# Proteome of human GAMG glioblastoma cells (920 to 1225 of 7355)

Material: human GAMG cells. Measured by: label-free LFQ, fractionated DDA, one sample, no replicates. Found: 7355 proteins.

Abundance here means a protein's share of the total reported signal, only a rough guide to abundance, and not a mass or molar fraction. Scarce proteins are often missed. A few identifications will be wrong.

DnaJ homolog subfamily B member 1 (DNAJB1): 200 ppm; ATP-binding cassette sub-family F member 2 (ABCF2): 200 ppm; Cofilin-2 (CFL2): 200 ppm; Activator of 90 kDa heat shock protein ATPase homolog 1 (AHSA1): 200 ppm; Myeloid-derived growth factor (MYDGF): 200 ppm; SWI/SNF-related matrix-associated actin-dependent regulator of chromatin subfamily A member 5 (SMARCA5): 200 ppm; RNA-binding protein 25 (RBM25): 200 ppm; Platelet-activating factor acetylhydrolase IB subunit beta (PAFAH1B1): 200 ppm; Kinesin light chain 1 (KLC1): 200 ppm; cAMP-dependent protein kinase type II-alpha regulatory subunit (PRKAR2A): 200 ppm; Very long-chain specific acyl-CoA dehydrogenase, mitochondrial (ACADVL): 200 ppm; Far upstream element-binding protein 3 (FUBP3): 200 ppm; Asparagine synthetase [glutamine-hydrolyzing] (ASNS): 200 ppm; Katanin p60 ATPase-containing subunit A-like 2 (KATNAL2): 200 ppm; Nuclear pore complex protein Nup214 (NUP214): 200 ppm; RNA-binding protein 3 (RBM3): 200 ppm; Fructose-bisphosphate aldolase C (ALDOC): 200 ppm; 28 kDa heat- and acid-stable phosphoprotein (PDAP1): 200 ppm; Alpha-soluble NSF attachment protein (NAPA): 190 ppm; 4-trimethylaminobutyraldehyde dehydrogenase (ALDH9A1): 190 ppm; Pyruvate dehydrogenase E1 component subunit beta, mitochondrial (PDHB): 190 ppm; GrpE protein homolog 1, mitochondrial (GRPEL1): 190 ppm; Cytoplasmic dynein 1 light intermediate chain 1 (DYNC1LI1): 190 ppm; Tryptophan--tRNA ligase, cytoplasmic (WARS1): 190 ppm; NHP2-like protein 1 (SNU13): 190 ppm.
Cytosolic non-specific dipeptidase (CNDP2): 190 ppm; SUMO-activating enzyme subunit 2 (UBA2): 190 ppm; Signal recognition particle 14 kDa protein (SRP14): 190 ppm; Sister chromatid cohesion protein PDS5 homolog B (PDS5B): 190 ppm; AP-3 complex subunit delta-1 (AP3D1): 190 ppm; Quinone oxidoreductase (CRYZ): 190 ppm; Epoxide hydrolase 1 (EPHX1): 190 ppm; Neural cell adhesion molecule L1 (L1CAM): 190 ppm; Histone deacetylase 1 (HDAC1): 190 ppm; Lysosome-associated membrane glycoprotein 1 (LAMP1): 190 ppm; Protein FAM50A (FAM50A): 190 ppm; Tripeptidyl-peptidase 2 (TPP2): 190 ppm; Succinate--CoA ligase [ADP/GDP-forming] subunit alpha, mitochondrial (SUCLG1): 190 ppm; Adenylate kinase 4, mitochondrial (AK4): 190 ppm; OGFR protein (OGFR): 190 ppm; 26S proteasome non-ATPase regulatory subunit 12 (PSMD12): 190 ppm; Cell growth-regulating nucleolar protein (LYAR): 190 ppm; (E3-independent) E2 ubiquitin-conjugating enzyme (UBE2O): 190 ppm; Multifunctional procollagen lysine hydroxylase and glycosyltransferase LH3 (PLOD3): 190 ppm; Golgi-specific brefeldin A-resistance guanine nucleotide exchange factor 1 (GBF1): 190 ppm; Erythrocyte membrane protein band 4.1 like 3 (EPB41L3): 190 ppm; Ras-related protein Rab-1A (RAB1A): 190 ppm; Proteasome subunit beta type-3 (PSMB3): 190 ppm; N(G),N(G)-dimethylarginine dimethylaminohydrolase 1 (DDAH1): 190 ppm; Peptidyl-prolyl cis-trans isomerase FKBP9 (FKBP9): 180 ppm.
Guanine nucleotide-binding protein G(s) subunit alpha isoforms short (GNAS): 180 ppm; Synaptojanin-2 (SYNJ2): 180 ppm; Rootletin (CROCC): 180 ppm; Succinate--CoA ligase [GDP-forming] subunit beta, mitochondrial (SUCLG2): 180 ppm; Tensin-3 (TNS3): 180 ppm; Ubiquilin-1 (UBQLN1): 180 ppm; Eukaryotic translation initiation factor 1 (EIF1): 180 ppm; Protein arginine N-methyltransferase 5 (PRMT5): 180 ppm; Protein kinase C alpha type (PRKCA): 180 ppm; Hsp90 co-chaperone Cdc37 (CDC37): 180 ppm; Prefoldin subunit 6 (PFDN6): 180 ppm; Prolyl endopeptidase (PREP): 180 ppm; 26S proteasome non-ATPase regulatory subunit 8 (PSMD8): 180 ppm; Protein NOXP20 (FAM114A1): 180 ppm; Sorting nexin-3 (SNX3): 180 ppm; Signal recognition particle subunit SRP54 (SRP54): 180 ppm; AP-1 complex subunit mu-1 (AP1M1): 180 ppm; Proteasome subunit beta type-2 (PSMB2): 180 ppm; RNA-binding protein 4 (RBM4): 180 ppm; 6-phosphogluconolactonase (PGLS): 180 ppm; Lanosterol synthase (LSS): 180 ppm; 2',3'-cyclic-nucleotide 3'-phosphodiesterase (CNP): 180 ppm; PAT complex subunit CCDC47 (CCDC47): 180 ppm; Thy-1 membrane glycoprotein (THY1): 180 ppm; NAD(P) transhydrogenase, mitochondrial (NNT): 180 ppm.
Copine-3 (CPNE3): 180 ppm; Protein LYRIC (MTDH): 180 ppm; Nuclear cap-binding protein subunit 1 (NCBP1): 180 ppm; Protein phosphatase 1G (PPM1G): 180 ppm; Peroxiredoxin-2 (PRDX2): 180 ppm; Dedicator of cytokinesis protein 7 (DOCK7): 180 ppm; eIF5-mimic protein 1 (BZW2): 180 ppm; Glycylpeptide N-tetradecanoyltransferase 1 (NMT1): 180 ppm; Nucleobindin-1 (NUCB1): 180 ppm; Ras GTPase-activating protein-binding protein 2 (G3BP2): 180 ppm; Nucleolar and coiled-body phosphoprotein 1 (NOLC1): 180 ppm; Condensin complex subunit 3 (NCAPG): 170 ppm; Guanine nucleotide-binding protein G(I)/G(S)/G(T) subunit beta-1 (GNB1): 170 ppm; Cytochrome c oxidase subunit 5B, mitochondrial (COX5B): 170 ppm; Adenosine kinase (ADK): 170 ppm; Prolyl 4-hydroxylase subunit alpha-1 (P4HA1): 170 ppm; Erlin-2 (ERLIN2): 170 ppm; Nicotinamide N-methyltransferase (NNMT): 170 ppm; Protein phosphatase 1 regulatory subunit 12A (PPP1R12A): 170 ppm; Protein transport protein Sec24C (SEC24C): 170 ppm; Inosine triphosphate pyrophosphatase (ITPA): 170 ppm; Calcium-regulated heat-stable protein 1 (CARHSP1): 170 ppm; Tyrosine-protein phosphatase non-receptor type 1 (PTPN1): 170 ppm; Methionine adenosyltransferase 2 subunit beta (MAT2B): 170 ppm; Growth factor receptor-bound protein 2 (GRB2): 170 ppm.
MICOS complex subunit MIC19 (CHCHD3): 170 ppm; Solute carrier family 2, facilitated glucose transporter member 1 (SLC2A1): 170 ppm; Echinoderm microtubule-associated protein-like 4 (EML4): 170 ppm; Probable rRNA-processing protein EBP2 (EBNA1BP2): 170 ppm; Mitochondrial antiviral-signaling protein (MAVS): 170 ppm; Four and a half LIM domains protein 2 (FHL2): 170 ppm; Cullin-1 (CUL1): 170 ppm; PALM2 and AKAP2 fusion (PALM2AKAP2): 170 ppm; GTP-binding protein Rheb (RHEB): 170 ppm; Serine/threonine-protein phosphatase PP1-beta catalytic subunit (PPP1CB): 170 ppm; Synapse-associated protein 1 (SYAP1): 170 ppm; Importin subunit alpha-5 (KPNA1): 170 ppm; RNA-binding protein FUS (FUS): 170 ppm; Methionine aminopeptidase 2 (METAP2): 170 ppm; Small nuclear ribonucleoprotein G (SNRPG/SNRPGP15): 170 ppm; Neurolysin, mitochondrial (NLN): 170 ppm; GLOD4: 170 ppm; TATA-binding protein-associated factor 2N (TAF15): 170 ppm; Multifunctional methyltransferase subunit TRM112-like protein (TRMT112): 170 ppm; Clustered mitochondria protein homolog (CLUH): 170 ppm; Eukaryotic translation initiation factor 3 subunit H (EIF3H): 170 ppm; AP-1 complex subunit gamma-1 (AP1G1): 170 ppm; Sorting nexin-12 (SNX12): 170 ppm; Signal recognition particle subunit SRP68 (SRP68): 170 ppm; Eukaryotic translation initiation factor 4E (EIF4E): 170 ppm.
Signal recognition particle receptor subunit beta (SRPRB): 170 ppm; Thioredoxin-related transmembrane protein 1 (TMX1): 170 ppm; Adenylate kinase isoenzyme 1 (AK1): 170 ppm; Electron transfer flavoprotein subunit alpha, mitochondrial (ETFA): 170 ppm; Isocitrate dehydrogenase [NAD] subunit beta, mitochondrial (IDH3B): 170 ppm; U5 small nuclear ribonucleoprotein 40 kDa protein (SNRNP40): 170 ppm; Disks large homolog 1 (DLG1): 170 ppm; Phosphatidylinositol transfer protein beta isoform (PITPNB): 170 ppm; Clathrin light chain B (CLTB): 170 ppm; Microsomal glutathione S-transferase 1 (MGST1): 170 ppm; Importin-4 (IPO4): 170 ppm; UBX domain-containing protein 1 (UBXN1): 170 ppm; Protein SON (SON): 170 ppm; Sterol-4-alpha-carboxylate 3-dehydrogenase, decarboxylating (NSDHL): 170 ppm; Pinin (PNN): 170 ppm; Elongator complex protein 1 (ELP1): 170 ppm; Acyl-coenzyme A thioesterase 9, mitochondrial (ACOT9): 170 ppm; Lipoma-preferred partner (LPP): 170 ppm; Serine/arginine-rich splicing factor 9 (SRSF9): 170 ppm; Aspartyl/asparaginyl beta-hydroxylase (ASPH): 170 ppm; Switch-associated protein 70 (SWAP70): 170 ppm; Sterol carrier protein 2 (SCP2): 170 ppm; Procollagen galactosyltransferase 1 (COLGALT1): 170 ppm; SUMO-activating enzyme subunit 1 (SAE1): 160 ppm; Receptor expression-enhancing protein 5 (REEP5): 160 ppm.
LTB4DH: 160 ppm; Sorting nexin-2 (SNX2): 160 ppm; Cytochrome b-c1 complex subunit 7 (UQCRB): 160 ppm; ERO1-like protein alpha (ERO1A): 160 ppm; Reticulocalbin-2 (RCN2): 160 ppm; Ribosomal protein S6 kinase alpha-3 (RPS6KA3): 160 ppm; Prolyl 3-hydroxylase 1 (P3H1): 160 ppm; Tetratricopeptide repeat protein 1 (TTC1): 160 ppm; Alpha-taxilin (TXLNA): 160 ppm; Glutamate--cysteine ligase regulatory subunit (GCLM): 160 ppm; Polyadenylate-binding protein 2 (PABPN1): 160 ppm; ADP-sugar pyrophosphatase (NUDT5): 160 ppm; Prefoldin subunit 2 (PFDN2): 160 ppm; Ubiquitin-like modifier-activating enzyme 6 (UBA6): 160 ppm; PC4 and SFRS1-interacting protein (PSIP1): 160 ppm; Actin-related protein 2/3 complex subunit 3 (ARPC3): 160 ppm; Proteasome subunit beta type-8 (PSMB8): 160 ppm; C-terminal-binding protein 1 (CTBP1): 160 ppm; Small nuclear ribonucleoprotein Sm D1 (SNRPD1): 160 ppm; Macrophage-capping protein (CAPG): 160 ppm; Copper transport protein ATOX1 (ATOX1): 160 ppm; Condensin complex subunit 2 (NCAPH): 160 ppm; Nucleobindin-2 (NUCB2): 160 ppm; Wolframin (WFS1): 160 ppm; Cytochrome c oxidase subunit 2 (MT-CO2): 160 ppm.
Paxillin (PXN): 160 ppm; DnaJ homolog subfamily C member 8 (DNAJC8): 160 ppm; Tubulin-specific chaperone D (TBCD): 160 ppm; Protein RRP5 homolog (PDCD11): 160 ppm; Prefoldin subunit 1 (PFDN1): 160 ppm; Sorting nexin-1 (SNX1): 160 ppm; Constitutive coactivator of PPAR-gamma-like protein 1 (FAM120A): 160 ppm; eIF5-mimic protein 2 (BZW1): 160 ppm; Aspartyl aminopeptidase (DNPEP): 160 ppm; CCR4-NOT transcription complex subunit 1 (CNOT1): 160 ppm; Exosome complex component 10 (EXOSC10): 160 ppm; Signal transducer and activator of transcription 3 (STAT3): 160 ppm; Sorting nexin-5 (SNX5): 160 ppm; Melanoma-associated antigen D2 (MAGED2): 160 ppm; 26S proteasome non-ATPase regulatory subunit 14 (PSMD14): 160 ppm; Tropomodulin-3 (TMOD3): 160 ppm; Insulin-degrading enzyme (IDE): 160 ppm; GTP-binding protein 4 (GTPBP4): 160 ppm; Casein kinase II subunit beta (CSNK2B): 160 ppm; Endoplasmic reticulum-Golgi intermediate compartment protein 1 (ERGIC1): 160 ppm; Protein PML (PML): 160 ppm; Tubulin gamma-1 chain (TUBG1): 160 ppm; DnaJ homolog subfamily A member 2 (DNAJA2): 160 ppm; Enoyl-CoA hydratase, mitochondrial (ECHS1): 160 ppm; DNA mismatch repair protein Msh2 (MSH2): 150 ppm.
Serine/threonine-protein phosphatase 2A 55 kDa regulatory subunit B alpha isoform (PPP2R2A): 150 ppm; Calcium-binding protein 39 (CAB39): 150 ppm; Nucleoside diphosphate kinase A (NME1): 150 ppm; Catenin beta-1 (CTNNB1): 150 ppm; Small ribosomal subunit protein uS19 (RPS15): 150 ppm; Rho-associated protein kinase 2 (ROCK2): 150 ppm; Pyridoxal kinase (PDXK): 150 ppm; D-3-phosphoglycerate dehydrogenase (PHGDH): 150 ppm; Malectin (MLEC): 150 ppm; AP-2 complex subunit mu (AP2M1): 150 ppm; Long-chain-fatty-acid--CoA ligase 4 (ACSL4): 150 ppm; HEAT repeat-containing protein 1 (HEATR1): 150 ppm; ADP-ribosylation factor-like protein 8B (ARL8B): 150 ppm; CYFIP-related Rac1 interactor B (CYRIB): 150 ppm; Calcineurin B homologous protein 1 (CHP1): 150 ppm; H/ACA ribonucleoprotein complex subunit DKC1 (DKC1): 150 ppm; RRP12-like protein (RRP12): 150 ppm; Aminopeptidase B (RNPEP): 150 ppm; Phosphoacetylglucosamine mutase (PGM3): 150 ppm; Dynein light chain 1, cytoplasmic (DYNLL1): 150 ppm; ATP synthase peripheral stalk subunit b, mitochondrial (ATP5PB): 150 ppm; NADH-ubiquinone oxidoreductase 75 kDa subunit, mitochondrial (NDUFS1): 150 ppm; Thimet oligopeptidase (THOP1): 150 ppm; Bcl-2-associated transcription factor 1 (BCLAF1): 150 ppm; Small ribosomal subunit protein eS24 (RPS24): 150 ppm.
Developmentally-regulated GTP-binding protein 1 (DRG1): 150 ppm; Thrombospondin-1 (THBS1): 150 ppm; Translocation protein SEC63 homolog (SEC63): 150 ppm; Mothers against decapentaplegic homolog 3 (SMAD3): 150 ppm; COP9 signalosome complex subunit 4 (COPS4): 150 ppm; MYG1 exonuclease (MYG1): 150 ppm; Probable E3 ubiquitin-protein ligase HERC4 (HERC4): 150 ppm; N-acetyl-D-glucosamine kinase (NAGK): 150 ppm; COP9 signalosome complex subunit 2 (COPS2): 150 ppm; U4/U6 small nuclear ribonucleoprotein Prp4 (PRPF4): 150 ppm; Keratin, type II cytoskeletal 1 (KRT1): 150 ppm; Presequence protease, mitochondrial (PITRM1): 150 ppm; Double-strand break repair protein MRE11 (MRE11): 150 ppm; 26S proteasome non-ATPase regulatory subunit 9 (PSMD9): 150 ppm; OCIA domain-containing protein 2 (OCIAD2): 150 ppm; Extended synaptotagmin-2 (ESYT2): 150 ppm; Laminin subunit beta-1 (LAMB1): 150 ppm; Protein RCC2 (RCC2): 150 ppm; Endophilin-B1 (SH3GLB1): 150 ppm; Ribonucleoside-diphosphate reductase subunit M2 (RRM2): 150 ppm; Y-box-binding protein 3 (YBX3): 150 ppm; Endothelin-converting enzyme 1 (ECE1): 150 ppm; Probable ATP-dependent RNA helicase DDX27 (DDX27): 150 ppm; Palladin (PALLD): 150 ppm; Dolichyl-diphosphooligosaccharide--protein glycosyltransferase subunit DAD1 (DAD1): 150 ppm.
Non-histone chromosomal protein HMG-14 (HMGN1): 150 ppm; Mitochondrial import receptor subunit TOM70 (TOMM70): 140 ppm; Helicase SRCAP (SRCAP): 140 ppm; Proteasome subunit alpha type-2 (PSMA2): 140 ppm; Protein transport protein Sec23B (SEC23B): 140 ppm; Anillin (ANLN): 140 ppm; Small COPII coat GTPase SAR1A (SAR1A): 140 ppm; Protein kinase C and casein kinase substrate in neurons protein 2 (PACSIN2): 140 ppm; BAG family molecular chaperone regulator 2 (BAG2): 140 ppm; Exportin-5 (XPO5): 140 ppm; U4/U6.U5 tri-snRNP-associated protein 1 (SART1): 140 ppm; Glutathione S-transferase kappa 1 (GSTK1): 140 ppm; Squalene synthase (FDFT1): 140 ppm; FAST kinase domain-containing protein 4 (TBRG4): 140 ppm; Spliceosome associated factor 3, U4/U6 recycling protein (SART3): 140 ppm; Splicing factor 3A subunit 2 (SF3A2): 140 ppm; Transformer-2 protein homolog beta (TRA2B): 140 ppm; Heterogeneous nuclear ribonucleoprotein U-like protein 1 (HNRNPUL1): 140 ppm; U1 small nuclear ribonucleoprotein A (SNRPA): 140 ppm; DnaJ homolog subfamily B member 11 (DNAJB11): 140 ppm; Isoleucine--tRNA ligase, mitochondrial (IARS2): 140 ppm; Oxygen-dependent coproporphyrinogen-III oxidase, mitochondrial (CPOX): 140 ppm; Jupiter microtubule associated homolog 2 (JPT2): 140 ppm; Histone H2A type 2-B (H2AC21): 140 ppm; Actin-like protein 6A (ACTL6A): 140 ppm.
High mobility group protein HMG-I/HMG-Y (HMGA1): 140 ppm; Proteasome subunit beta type-4 (PSMB4): 140 ppm; Protein transport protein Sec23A (SEC23A): 140 ppm; RNA cytidine acetyltransferase (NAT10): 140 ppm; 182 kDa tankyrase-1-binding protein (TNKS1BP1): 140 ppm; Bifunctional UDP-N-acetylglucosamine 2-epimerase/N-acetylmannosamine kinase (GNE): 140 ppm; Exportin-7 (XPO7): 140 ppm; Vesicle-trafficking protein SEC22b (SEC22B): 140 ppm; CD59 glycoprotein (CD59): 140 ppm; Lysosome-associated membrane glycoprotein 2 (LAMP2): 140 ppm; Tricarboxylate transport protein, mitochondrial (SLC25A1): 140 ppm; CREB/ATF bZIP transcription factor (CREBZF): 140 ppm; Phosphoinositide phospholipase C (PLCG1): 140 ppm; HBS1-like protein (HBS1L): 140 ppm; Serine/threonine-protein phosphatase 5 (PPP5C): 140 ppm; Hepatocyte growth factor-regulated tyrosine kinase substrate (HGS): 140 ppm; Small ribosomal subunit protein eS10 (RPS10): 140 ppm; Unconventional myosin-Ie (MYO1E): 140 ppm; CD151 antigen (CD151): 140 ppm; Laminin subunit gamma-1 (LAMC1): 140 ppm; Ras-related protein Ral-A (RALA): 140 ppm; Transcription elongation factor SPT6 (SUPT6H): 140 ppm; Chaperone Ric-8A (RIC8A): 140 ppm; Omega-amidase NIT2 (NIT2): 140 ppm; SH3 domain-binding protein 4 (SH3BP4): 140 ppm.
SUN domain-containing protein 1 (SUN1): 140 ppm; Endoplasmic reticulum aminopeptidase 2 (ERAP2): 140 ppm; Transducin beta-like protein 2 (TBL2): 140 ppm; DNA-directed RNA polymerase II subunit RPB2 (POLR2B): 140 ppm; Calponin-2 (CNN2): 140 ppm; 3-ketoacyl-CoA thiolase, mitochondrial (ACAA2): 140 ppm.